Rattus norvegicus Hsd17b10, 3-hydroxyacyl-CoA dehydrogenase type-2

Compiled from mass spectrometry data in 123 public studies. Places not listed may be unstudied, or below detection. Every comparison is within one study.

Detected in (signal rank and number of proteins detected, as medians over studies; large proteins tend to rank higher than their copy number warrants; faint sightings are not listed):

* kidney tubules: rank 88 of 5900 (1 study)
* glomerulus: rank 100 of 6200 (1 study)
* liver: rank 96 of 3000 (14 studies, middle half 72 to 160)
* left ventricle: rank 140 of 5400 (1 study)
* primary hepatocytes: rank 98 of 2200 (1 study)
* kidney: rank 140 of 4000 (6 studies, 77 to 280)
* right ventricle: rank 140 of 3200 (2 studies, 130 to 150)
* heart ventricle: rank 120 of 2100 (1 study)
* atrial cardiomyocytes: rank 180 of 4400 (1 study)
* left atrium: rank 230 of 5600 (1 study)
* heart left ventricle: rank 170 of 3300 (5 studies, 120 to 270)
* right atrium: rank 230 of 5700 (1 study)
* prostate: rank 210 of 3900 (1 study)
* cochlea: rank 160 of 2000 (1 study)
* submandibular gland: rank 250 of 4700 (1 study)
* heart: rank 170 of 2100 (14 studies, middle half 140 to 230)
* ovary: rank 230 of 2400 (1 study)
* Sertoli cells: rank 310 of 4400 (1 study)
* trigeminal ganglion: rank 370 of 4800 (1 study)
* cerebellar white matter: rank 370 of 4900 (1 study)
* muscle: rank 210 of 1400 (1 study)
* plantaris muscle: rank 200 of 1100 (1 study)
* cerebellum molecular layer: rank 440 of 5100 (1 study)
* NR8383 macrophages: rank 240 of 1300 (1 study)
* bone marrow mesenchymal stromal cells: rank 600 of 7300 (1 study)
* NR8383 cells: rank 430 of 3700 (2 studies, 280 to 590)
* cardiomyocyte-neuron co-culture: rank 360 of 2500 (1 study)
* skeletal muscle: rank 390 of 2600 (2 studies, 290 to 490)
* cerebral cortex: rank 490 of 3900 (1 study)
* colon: rank 330 of 1800 (1 study)
* gastrocnemius muscle: rank 160 of 400 (1 study)
* spinal cord: rank 600 of 5500 (4 studies, 370 to 1500)
* oligodendrocyte precursor cells: rank 500 of 3400 (1 study)
* brain: rank 490 of 3200 (9 studies, middle half 350 to 890)
* medial amygdala: rank 620 of 4500 (1 study)
* lateral septum: rank 560 of 3800 (1 study)
* liver microtissues: rank 280 of 880 (1 study)
* cortical neurons: rank 550 of 3300 (2 studies, 500 to 600)
* cultured neuronal cells: rank 760 of 6300 (1 study)
* neocortex: rank 580 of 3300 (1 study)
* testis: rank 560 of 3000 (4 studies, 360 to 970)
* frontal cortex: rank 790 of 5800 (2 studies, 730 to 850)
* C6 cells: rank 340 of 1100 (2 studies, 310 to 370)
* spinal dorsal horn: rank 440 of 1700 (1 study)
* spleen: rank 560 of 2600 (1 study)
* cardiomyocytes: rank 650 of 3500 (4 studies, 170 to 1100)
* R28 cells: rank 730 of 4200 (1 study)
* lung: rank 830 of 5100 (3 studies, 580 to 1100)
* neurointermediate lobe of pituitary: rank 1000 of 7400 (2 studies, 700 to 1300)
* RCS cells: rank 690 of 3400 (1 study)
* astrocytes: rank 590 of 2200 (2 studies, 280 to 900)
* hippocampus: rank 820 of 4200 (10 studies, middle half 620 to 1100)
* INS-1E cells: rank 1000 of 6300 (2 studies, 890 to 1100)
* visual cortex: rank 610 of 1900 (1 study)
* thymus: rank 870 of 3800 (1 study)
* primitive heart tube: rank 1200 of 7100 (1 study)
* cardiac fibroblasts: rank 810 of 2800 (1 study)
* spermatocytes: rank 1000 of 4300 (1 study)
* heart primordium: rank 1400 of 7200 (1 study)
* tibialis anterior muscle: rank 420 of 640 (1 study)
* INS-1 cells: rank 1200 of 5000 (1 study)
* nucleus accumbens: rank 1400 of 5900 (2 studies, 450 to 2300)
* spermatids: rank 1200 of 4200 (1 study)
* PC12 cells: rank 1300 of 3700 (2 studies, 430 to 2100)
* ependymal cells: rank 720 of 1100 (1 study)
* INS-1 832/13 cells: rank 1300 of 3200 (1 study)
* medial prefrontal cortex: rank 2100 of 4500 (1 study)

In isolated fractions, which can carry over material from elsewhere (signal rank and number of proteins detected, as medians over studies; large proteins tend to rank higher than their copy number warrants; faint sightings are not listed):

* adrenal cortex, extracellular matrix: rank 31 of 170 (1 study)
* cardiomyocytes, membranes and myofilaments: rank 130 of 1500 (1 study)
* prefrontal cortex, synaptosomes: rank 170 of 1800 (1 study)
* outer renal cortex, depleted of abundant proteins: rank 170 of 1500 (1 study)
* INS-1E cells, membranes: rank 440 of 9300 (1 study)
* juxtamedullary renal cortex, depleted of abundant proteins: rank 190 of 1500 (1 study)
* right ventricle, mitochondria: rank 280 of 2500 (1 study)
* hippocampus, synaptosomes: rank 260 of 2100 (1 study)
* cultured neurons, membranes: rank 300 of 2300 (1 study)
* frontal cortex, synaptosomes: rank 610 of 6700 (1 study)
* heart, mitochondria: rank 220 of 790 (1 study)
* striatum, membranes: rank 430 of 2400 (1 study)
* hippocampus, synaptoneurosomes: rank 620 of 3800 (1 study)
* liver, microsomes: rank 780 of 5400 (1 study)
* INS-1E cells, nucleus: rank 1500 of 9300 (1 study)
* L6 myoblasts, membranes: rank 1600 of 6200 (1 study)

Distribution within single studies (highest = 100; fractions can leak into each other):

* right ventricle 100, left ventricle 91, right atrium 36, left atrium 34
* liver 100, heart 68, kidney 59, skeletal muscle 25, down to testis 8
* kidney 100, skeletal muscle 27, lung 14, testis 12
* liver 100, kidney 72, brain 25, testis 19
* fractions of INS-1E cells: membranes 100, whole 44, nucleus 29, cytoplasm 1

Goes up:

* angiotumoroid (tumor cells plus microvascular fragments) vs microvascular fragment spheroid, in angiotumoroids of primary rat breast tumor cells co-cultured with adipose-derived microvascular fragments in low-attachment culture vs spheroids of rat adipose-derived microvascular fragments grown in low-attachment culture: 1.7-fold (n=4)
* 3 days of differentiation vs undifferentiated myoblasts, in membrane-enriched fraction of rat L6 myoblast cell line differentiated into myotubes: 1.5-fold (n=3)
* 7-day myotubes vs undifferentiated myoblasts, in membrane-enriched fraction of rat L6 myoblast cell line differentiated into myotubes: 2.2-fold (n=3)

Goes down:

* 15 days vs day of myocardial infarction, untreated, in heart tissue of rats: 1.5-fold (n=3)
* Tbx18 transduction vs GFP transduction, in neonatal rat ventricular myocytes in culture: 1.4-fold (n=5)

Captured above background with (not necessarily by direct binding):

* AKAP2 immunoprecipitation vs control IgG, in anti-AKAP2 immunoprecipitations from primary rat cardiac fibroblasts: 3.2-fold (n=3)
* vinculin pull-down vs IgG control, in immunoprecipitates from cultured rat cardiomyocytes: quantified only in Vinculin IP (n=3)
* Tent5a wild-type pull-down vs uninduced control pull-down, in anti-HA pull-downs from rat INS-1E cells: quantified only in Tent5a WT (n=4)
* catalytically inactive Tent5a M1 pull-down vs uninduced control pull-down, in anti-HA pull-downs from rat INS-1E cells: quantified only in Tent5a M1 (n=4)

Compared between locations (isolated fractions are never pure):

* brain vs liver, in Rattus norvegicus: 3.9-fold lower (n=3)
* cardiac fibroblasts vs cardiomyocytes, in Rattus norvegicus: 2.2-fold lower (n=3)
* defect callus with scaffold vs contralateral bone, diabetic rats, 21 days, in femoral bone tissue of rats: 1.3-fold higher (n=4)
* cytoplasm vs total lysate, in Rattus norvegicus INS-1E cells: 46-fold lower (n=3)
* membrane fraction vs total lysate, in Rattus norvegicus INS-1E cells: 1.8-fold higher (n=3)
* nucleus vs total lysate, in Rattus norvegicus INS-1E cells: 1.6-fold lower (n=3)
* kidney vs lung, in Rattus norvegicus: 7.6-fold higher (n=8, technical repeats)
* tubules vs glomeruli, after ex vivo perifusion, in Rattus norvegicus: 1.8-fold higher (n=3)
* left atrium vs left ventricle, in heart tissue of rats: 2.7-fold lower (n=3)
* liver vs brain, in Rattus norvegicus: 6.4-fold higher (n=8, technical repeats)
* lung vs kidney, in Rattus norvegicus: 7.4-fold lower (n=4)
* skeletal muscle vs liver, both fresh frozen, in Rattus norvegicus: 2-fold lower (n=4)
* right atrium vs right ventricle, in heart tissue of rats: 2.7-fold lower (n=3)
* skeletal muscle vs heart, in Rattus norvegicus: 2.3-fold lower (n=8, technical repeats)
* leg muscle vs kidney, in Rattus norvegicus: 3.4-fold lower (n=4)
* testis vs liver, both fresh frozen, in Rattus norvegicus: 6.5-fold lower (n=4)
* testis vs kidney, in Rattus norvegicus: 8.1-fold lower (n=4)
* testis vs liver, in Rattus norvegicus: 4.9-fold lower (n=3)